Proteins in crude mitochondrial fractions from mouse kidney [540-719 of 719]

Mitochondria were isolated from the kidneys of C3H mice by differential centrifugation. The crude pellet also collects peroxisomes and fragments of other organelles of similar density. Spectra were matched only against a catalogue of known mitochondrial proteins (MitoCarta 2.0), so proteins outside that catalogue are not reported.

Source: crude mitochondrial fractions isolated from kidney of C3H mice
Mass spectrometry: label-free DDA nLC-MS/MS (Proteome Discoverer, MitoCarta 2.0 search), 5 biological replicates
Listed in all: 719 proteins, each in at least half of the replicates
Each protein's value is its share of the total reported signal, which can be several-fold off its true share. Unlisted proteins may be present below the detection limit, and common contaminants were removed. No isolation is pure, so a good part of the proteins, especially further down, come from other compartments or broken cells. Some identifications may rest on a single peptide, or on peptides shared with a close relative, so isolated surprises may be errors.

Cytochrome c oxidase assembly protein COX20, mitochondrial (Cox20) — 35 ppm, annotated in: mitochondrion
Large ribosomal subunit protein mL65 (Mrps30) — 34 ppm, annotated in: mitochondrion
5-formyltetrahydrofolate cyclo-ligase (Mthfs) — 34 ppm, annotated in: cytoplasm
Hydroxyproline dehydrogenase (Prodh2) — 34 ppm
Monocarboxylate transporter 1 (Slc16a1) — 34 ppm, annotated in: cell membrane and basolateral cell membrane
Small ribosomal subunit protein uS2m (Mrps2) — 34 ppm, annotated in: mitochondrion
Iron-sulfur cluster assembly 1 homolog, mitochondrial (Isca1) — 33 ppm, found in 4 of 5, annotated in: mitochondrion
Mitochondrial tRNA-specific 2-thiouridylase 1 (Trmu) — 33 ppm, annotated in: mitochondrion
Arginine-hydroxylase NDUFAF5, mitochondrial (Ndufaf5) — 33 ppm, annotated in: mitochondrion
Mitochondrial import receptor subunit TOM22 homolog (Tomm22) — 33 ppm, annotated in: mitochondrion
Glutamyl-tRNA(Gln) amidotransferase subunit B, mitochondrial (Gatb) — 33 ppm, annotated in: mitochondrion
SPRY domain-containing protein 4 (Spryd4) — 33 ppm
Peroxisomal membrane protein 2 (Pxmp2) — 33 ppm, annotated in: peroxisome
CDGSH iron-sulfur domain-containing protein 2 (Cisd2) — 32 ppm, annotated in: endoplasmic reticulum and mitochondrion
Large ribosomal subunit protein mL50 (Mrpl50) — 32 ppm, annotated in: mitochondrion
Oligoribonuclease, mitochondrial (Rexo2) — 32 ppm, found in 4 of 5, annotated in: mitochondrion and cytoplasm
Solute carrier family 25 member 36 (Slc25a36) — 32 ppm, annotated in: mitochondrion
Large ribosomal subunit protein uL24m (Mrpl24) — 31 ppm, annotated in: mitochondrion
Alanine aminotransferase 2 (Gpt2) — 31 ppm
NAD-dependent protein deacetylase sirtuin-3 (Sirt3) — 30 ppm, annotated in: mitochondrion and cytoplasm
ADP/ATP translocase 4 (Slc25a31) — 30 ppm, annotated in: mitochondrion and membrane
Large ribosomal subunit protein uL22m (Mrpl22) — 30 ppm, annotated in: mitochondrion
Large ribosomal subunit protein bL27m (Mrpl27) — 29 ppm, annotated in: mitochondrion
Large ribosomal subunit protein uL18m (Mrpl18) — 29 ppm, annotated in: mitochondrion
Guanidino acid hydrolase, mitochondrial (Agmat) — 28 ppm, annotated in: mitochondrion
Cytochrome c oxidase copper chaperone (Cox17) — 28 ppm, annotated in: mitochondrion and cytoplasm
5'-nucleotidase domain-containing protein 3 (Nt5dc3) — 28 ppm, found in 4 of 5
Optic atrophy 3 protein homolog (Opa3) — 27 ppm, annotated in: mitochondrion
Large ribosomal subunit protein mL40 (Mrpl40) — 27 ppm, annotated in: mitochondrion
Large ribosomal subunit protein mL63 (Mrpl57) — 27 ppm, annotated in: mitochondrion
L-xylulose reductase (Dcxr) — 27 ppm, annotated in: membrane and apical cell membrane
Mitochondrial potassium channel (Ccdc51) — 26 ppm, annotated in: mitochondrion
Mitochondrial 10-formyltetrahydrofolate dehydrogenase (Aldh1l2) — 26 ppm, annotated in: mitochondrion
Large ribosomal subunit protein mL38 (Mrpl38) — 26 ppm, annotated in: mitochondrion
Large ribosomal subunit protein uL13m (Mrpl13) — 25 ppm, annotated in: mitochondrion
Fatty acid-binding protein, liver (Fabp1) — 25 ppm, annotated in: cytoplasm
Bifunctional phosphoribosylaminoimidazole carboxylase/phosphoribosylaminoimidazole succinocarboxamide synthetase (Paics) — 24 ppm, found in 4 of 5
ATP-dependent RNA helicase SUPV3L1, mitochondrial (Supv3l1) — 24 ppm, annotated in: nucleus and mitochondrion
Small ribosomal subunit protein uS14m (Mrps14) — 24 ppm, annotated in: mitochondrion
[Pyruvate dehydrogenase (acetyl-transferring)] kinase isozyme 1, mitochondrial (Pdk1) — 24 ppm, annotated in: mitochondrion
Thioredoxin, mitochondrial (Txn2) — 24 ppm, annotated in: mitochondrion
Phosphatidylserine decarboxylase proenzyme, mitochondrial (Pisd) — 24 ppm, annotated in: mitochondrion and cytoplasm
Small ribosomal subunit protein uS5m (Mrps5) — 24 ppm, annotated in: mitochondrion
Large ribosomal subunit protein mL64 (Gadd45gip1) — 24 ppm, annotated in: mitochondrion and nucleus
Pyruvate dehydrogenase phosphatase regulatory subunit, mitochondrial (Pdpr) — 24 ppm, annotated in: mitochondrion
NADH-ubiquinone oxidoreductase chain 4 (Mtnd4) — 24 ppm, annotated in: mitochondrion
Phosphatidylglycerophosphatase and protein-tyrosine phosphatase 1 (Ptpmt1) — 24 ppm, annotated in: mitochondrion
Mitochondrial coenzyme A diphosphatase NUDT8 (Nudt8) — 23 ppm, annotated in: mitochondrion
Large ribosomal subunit protein mL44 (Mrpl44) — 23 ppm, annotated in: mitochondrion
Poly(A) RNA polymerase, mitochondrial (Mtpap) — 23 ppm, found in 4 of 5, annotated in: cytoplasm and mitochondrion
Solute carrier family 25 member 16 (Slc25a16) — 23 ppm, annotated in: mitochondrion
Iron-sulfur cluster assembly 2 homolog, mitochondrial (Isca2) — 23 ppm, found in 4 of 5, annotated in: mitochondrion
Peptidyl-tRNA hydrolase 2, mitochondrial (Ptrh2) — 22 ppm, found in 4 of 5, annotated in: mitochondrion
Serine hydroxymethyltransferase, cytosolic (Shmt1) — 22 ppm, annotated in: cytoplasm
Oxidoreductase-like domain-containing protein 1 (Oxld1) — 22 ppm
NADH dehydrogenase [ubiquinone] 1 alpha subcomplex subunit 1 (Ndufa1) — 22 ppm, annotated in: mitochondrion
Mitochondrial import inner membrane translocase subunit Tim8 B (Timm8b) — 22 ppm, found in 3 of 5, annotated in: mitochondrion
Dephospho-CoA kinase domain-containing protein (Dcakd) — 21 ppm
Mitochondrial inner membrane protein OXA1L (Oxa1l) — 21 ppm, annotated in: mitochondrion
NADH dehydrogenase (ubiquinone) complex I, assembly factor 6 (Ndufaf6) — 21 ppm, annotated in: mitochondrion
Large ribosomal subunit protein mL55 (Mrpl55) — 21 ppm, annotated in: mitochondrion
COX assembly mitochondrial protein homolog (Cmc1) — 21 ppm, found in 4 of 5, annotated in: mitochondrion
Mitochondrial intermediate peptidase (Mipep) — 21 ppm, annotated in: mitochondrion
Large ribosomal subunit protein bL17m (Mrpl17) — 21 ppm, found in 3 of 5, annotated in: mitochondrion
Small ribosomal subunit protein uS15m (Mrps15) — 21 ppm, annotated in: mitochondrion
NP_038659 — 20 ppm
Coenzyme Q-binding protein COQ10 homolog B, mitochondrial (Coq10b) — 20 ppm, annotated in: mitochondrion
Retinol dehydrogenase 11 (Rdh11) — 20 ppm, annotated in: endoplasmic reticulum
Transmembrane protein 177 (Tmem177) — 19 ppm, annotated in: mitochondrion
Stomatin (Stom) — 19 ppm, annotated in: cell membrane and cytoplasm
ADP-ribosylation factor 5 (Arf5) — 19 ppm, annotated in: Golgi and cytoplasm
Mitochondrial fission process protein 1 (Mtfp1) — 19 ppm, found in 4 of 5, annotated in: mitochondrion
Putative mitochondrial transporter UCP3 (Ucp3) — 18 ppm, annotated in: mitochondrion
GeneID:53415 Htatip2 (NP_058561) — 18 ppm, found in 4 of 5
ATP synthase F(0) complex subunit k, mitochondrial (Atp5mk) — 18 ppm, annotated in: mitochondrion
Threonine--tRNA ligase, mitochondrial (Tars2) — 18 ppm, annotated in: mitochondrion
Large ribosomal subunit protein uL23m (Mrpl23) — 17 ppm, annotated in: mitochondrion
NP_112419 — 17 ppm
Haloacid dehalogenase-like hydrolase domain-containing 5 (Hdhd5) — 17 ppm
Valine--tRNA ligase, mitochondrial (Vars2) — 16 ppm, annotated in: mitochondrion
Mitochondrial ribosome-associated GTPase 1 (Mtg1) — 16 ppm, annotated in: mitochondrion
Mitochondrial outer membrane protein SLC25A46 (Slc25a46) — 16 ppm, annotated in: mitochondrion
Translation initiation factor IF-2, mitochondrial (Mtif2) — 15 ppm, annotated in: mitochondrion
ATP synthase subunit s, mitochondrial (Dmac2l) — 15 ppm, annotated in: mitochondrion
Mitofusin-1 (Mfn1) — 15 ppm, annotated in: mitochondrion
tRNA methyltransferase 10 homolog C (Trmt10c) — 15 ppm, annotated in: mitochondrion
Ferredoxin-2, mitochondrial (Fdx2) — 15 ppm, annotated in: mitochondrion
Metalloendopeptidase OMA1, mitochondrial (Oma1) — 15 ppm, found in 4 of 5, annotated in: mitochondrion
T-cell activation inhibitor, mitochondrial (TCAIM) — 15 ppm, found in 4 of 5, annotated in: mitochondrion
Catechol O-methyltransferase domain-containing protein 1 (Comtd1) — 15 ppm, annotated in: membrane
TP53-regulated inhibitor of apoptosis 1 (Triap1) — 14 ppm, found in 4 of 5, annotated in: mitochondrion
Histidine--tRNA ligase, mitochondrial (Hars2) — 14 ppm, annotated in: mitochondrion
Large ribosomal subunit protein bL21m (Mrpl21) — 14 ppm, found in 4 of 5, annotated in: mitochondrion
Mitochondrial import inner membrane translocase subunit Tim22 (Timm22) — 14 ppm, found in 3 of 5, annotated in: mitochondrion
Cytochrome c oxidase assembly factor 5 (Coa5) — 13 ppm
DnaJ homolog subfamily A member 3, mitochondrial (Dnaja3) — 13 ppm, found in 4 of 5, annotated in: mitochondrion and cytoplasm
NP_001186225 — 13 ppm
Aldehyde dehydrogenase, cytosolic 1 (Aldh1a7) — 13 ppm, annotated in: cytoplasm
Corrinoid adenosyltransferase MMAB (Mmab) — 13 ppm, annotated in: mitochondrion
GEL complex subunit OPTI (Rab5if) — 13 ppm, annotated in: endoplasmic reticulum and mitochondrion
Tryptophan--tRNA ligase, mitochondrial (Wars2) — 13 ppm, found in 3 of 5, annotated in: mitochondrion
Iron-sulfur cluster transfer protein NUBPL (Nubpl) — 12 ppm, annotated in: mitochondrion
Palmitoyl-protein thioesterase ABHD10, mitochondrial (Abhd10) — 12 ppm, found in 4 of 5, annotated in: mitochondrion
Small ribosomal subunit protein mS31 (Mrps31) — 12 ppm, annotated in: mitochondrion
DnaJ homolog subfamily C member 15 (Dnajc15) — 12 ppm, found in 4 of 5, annotated in: mitochondrion
Adenosine 5'-monophosphoramidase HINT3 (Hint3) — 12 ppm, annotated in: cytoplasm and nucleus
NP_598531 — 11 ppm, found in 4 of 5
Nucleoside diphosphate-linked moiety X motif 6 (Nudt6) — 11 ppm, found in 4 of 5, annotated in: cytoplasm and nucleus
Protein arginine methyltransferase NDUFAF7, mitochondrial (Ndufaf7) — 11 ppm, found in 4 of 5, annotated in: mitochondrion
Thioredoxin domain-containing protein 12 (Txndc12) — 11 ppm, found in 4 of 5, annotated in: endoplasmic reticulum
Ubiquinol-cytochrome c reductase complex assembly factor 4 (Uqcc4) — 11 ppm, found in 4 of 5, annotated in: mitochondrion
Pentatricopeptide repeat-containing protein 2, mitochondrial (Ptcd2) — 11 ppm, annotated in: mitochondrion
Acylphosphatase-2 (Acyp2) — 11 ppm
Amine oxidase [flavin-containing] A (Maoa) — 11 ppm, annotated in: mitochondrion
Lipoyl synthase, mitochondrial (Lias) — 10 ppm, annotated in: mitochondrion
Small ribosomal subunit protein bS21m (Mrps21) — 10 ppm, found in 4 of 5, annotated in: mitochondrion
Transmembrane protein 143 (Tmem143) — 9.8 ppm, annotated in: membrane
Glutamyl-tRNA(Gln) amidotransferase subunit C, mitochondrial (Gatc) — 9.5 ppm, annotated in: mitochondrion
Carbonyl reductase [NADPH] 3 (Cbr3) — 9.2 ppm, found in 4 of 5, annotated in: cytoplasm
Large ribosomal subunit protein uL30m (Mrpl30) — 9.1 ppm, annotated in: mitochondrion
Mitochondrial fission factor (Mff) — 8.9 ppm, annotated in: mitochondrion and peroxisome
Large ribosomal subunit protein uL4m (Mrpl4) — 8.6 ppm, found in 4 of 5, annotated in: mitochondrion
Glycerol-3-phosphate acyltransferase 1, mitochondrial (Gpam) — 8.5 ppm, annotated in: mitochondrion
FAD-dependent oxidoreductase domain-containing protein 1 (Foxred1) — 8.5 ppm, found in 4 of 5, annotated in: mitochondrion
Coiled-coil-helix-coiled-coil-helix domain-containing protein 5 (Chchd5) — 8.4 ppm, found in 4 of 5, annotated in: mitochondrion
GeneID:239017 Ogdhl (NP_001074599) — 8.3 ppm
COX assembly mitochondrial protein 2 homolog (Cmc2) — 8.2 ppm, annotated in: mitochondrion
Deoxyuridine 5'-triphosphate nucleotidohydrolase (Dut) — 8.2 ppm, found in 4 of 5, annotated in: nucleus
Succinate dehydrogenase assembly factor 1, mitochondrial (Sdhaf1) — 8.1 ppm, annotated in: mitochondrion
Pyrroline-5-carboxylate reductase 2 (Pycr2) — 7.8 ppm, annotated in: cytoplasm and mitochondrion
Rab11 family-interacting protein 5 (Rab11fip5) — 7.6 ppm, annotated in: cytoplasm and recycling endosome membrane
Required for meiotic nuclear division protein 1 homolog (Rmnd1) — 7.5 ppm, found in 4 of 5, annotated in: mitochondrion
Glycine--tRNA ligase (Gars1) — 7.5 ppm, annotated in: cytoplasm and mitochondrion
Transcription termination factor 2, mitochondrial (Mterf2) — 7.3 ppm, annotated in: mitochondrion
Mitochondrial adenyl nucleotide antiporter SLC25A23 (Slc25a23) — 7.2 ppm, found in 4 of 5, annotated in: mitochondrion
Glutaredoxin-2, mitochondrial (Glrx2) — 7.2 ppm, annotated in: mitochondrion and nucleus
Solute carrier family 25 member 32 (Slc25a32) — 7.1 ppm, found in 4 of 5, annotated in: mitochondrion
Small ribosomal subunit protein uS3m (Mrps24) — 7.1 ppm, found in 4 of 5, annotated in: mitochondrion
Protein FAM210A (Fam210a) — 7 ppm, annotated in: membrane and mitochondrion
12S rRNA N(4)-cytidine methyltransferase METTL15 (Mettl15) — 6.8 ppm, annotated in: mitochondrion
[Pyruvate dehydrogenase [acetyl-transferring]]-phosphatase 1, mitochondrial (Pdp1) — 6.7 ppm, annotated in: mitochondrion
ATP-binding cassette sub-family B member 10, mitochondrial (Abcb10) — 6.4 ppm, annotated in: mitochondrion
ATP synthase mitochondrial F1 complex assembly factor 2 (Atpaf2) — 6.2 ppm, annotated in: mitochondrion
Probable cysteine--tRNA ligase, mitochondrial (Cars2) — 5.8 ppm, annotated in: mitochondrion
Lipoyl amidotransferase LIPT1, mitochondrial (Lipt1) — 5.7 ppm, annotated in: mitochondrion
Cardiolipin synthase (CMP-forming) (Crls1) — 5.3 ppm, found in 4 of 5, annotated in: mitochondrion
NADH-ubiquinone oxidoreductase chain 2 (mt-Nd2) — 5.1 ppm, annotated in: mitochondrion
Transcription elongation factor, mitochondrial (Tefm) — 4.9 ppm, annotated in: mitochondrion
Large ribosomal subunit protein uL16m (Mrpl16) — 4.7 ppm, found in 3 of 5, annotated in: mitochondrion
Mitochondrial chaperone BCS1 (Bcs1l) — 4.2 ppm, found in 4 of 5, annotated in: mitochondrion
Octanoyl-[acyl-carrier-protein]:protein N-octanoyltransferase LIPT2, mitochondrial (Lipt2) — 4 ppm, annotated in: mitochondrion
Complex I assembly factor TIMMDC1, mitochondrial (Timmdc1) — 3.9 ppm, found in 4 of 5, annotated in: mitochondrion
NP_904330 — 3.9 ppm
Tudor and KH domain-containing protein (Tdrkh) — 3.6 ppm, found in 4 of 5, annotated in: cytoplasm and mitochondrion
Bcl-2-like protein 13 (Bcl2l13) — 3.4 ppm, annotated in: mitochondrion
Mitochondrial inner membrane protease subunit 2 (Immp2l) — 3.3 ppm, annotated in: mitochondrion
Solute carrier family 25 member 45 (Slc25a45) — 3.2 ppm, found in 3 of 5, annotated in: mitochondrion
GeneID:246738 Dnajc28 (NP_001093208) — 3.1 ppm
Small ribosomal subunit protein mS25 (Mrps25) — 3 ppm, found in 4 of 5, annotated in: mitochondrion
Large ribosomal subunit protein uL10m (Mrpl10) — 3 ppm, found in 4 of 5, annotated in: mitochondrion
ATP-binding cassette sub-family D member 2 (Abcd2) — 2.9 ppm, annotated in: peroxisome
NP_058593 — 2.8 ppm, found in 4 of 5
Protein phosphatase PTC7 homolog (Pptc7) — 2.8 ppm, found in 4 of 5, annotated in: mitochondrion
NADH-ubiquinone oxidoreductase chain 3 (mt-Nd3) — 2.7 ppm, found in 3 of 5, annotated in: mitochondrion
BCL2/adenovirus E1B 19 kDa protein-interacting protein 3 (Bnip3) — 2.4 ppm, found in 3 of 5, annotated in: mitochondrion
NP_034813 — 2.3 ppm
Acetyl-CoA carboxylase 1 (Acaca) — 2.2 ppm, found in 4 of 5, annotated in: cytoplasm and cytosol
Transmembrane protein 65 (Tmem65) — 2.2 ppm, annotated in: cell membrane and mitochondrion
Complex III assembly factor LYRM7 (Lyrm7) — 2.2 ppm, found in 4 of 5, annotated in: mitochondrion
Deoxyguanosine kinase, mitochondrial (Dguok) — 2 ppm, found in 3 of 5, annotated in: mitochondrion and cytoplasm
ATPase inhibitor, mitochondrial (Atp5if1) — 1.8 ppm, annotated in: mitochondrion
Glucose-6-phosphate isomerase (Gpi) — 1.6 ppm, found in 3 of 5, annotated in: cytoplasm and secreted
Protein NipSnap homolog 3B (Nipsnap3b) — 1.6 ppm, annotated in: cytoplasm and cytosol
GeneID:103172 Chchd10 (NP_780538) — 1.6 ppm, found in 4 of 5
Small ribosomal subunit protein mS40 (Mrps18b) — 1.3 ppm, annotated in: mitochondrion
ATP-binding cassette sub-family B member 6 (Abcb6) — 1.2 ppm, annotated in: cell membrane and mitochondrion
Magnesium transporter MRS2 homolog, mitochondrial (Mrs2) — 0.95 ppm, found in 3 of 5, annotated in: mitochondrion
NP_001028769 — 0.81 ppm, found in 3 of 5
Carbonic anhydrase 5A, mitochondrial (Ca5a) — 0.78 ppm, found in 4 of 5, annotated in: mitochondrion
Threonine--tRNA ligase 1, cytoplasmic (Tars1) — 0.58 ppm, found in 3 of 5, annotated in: cytoplasm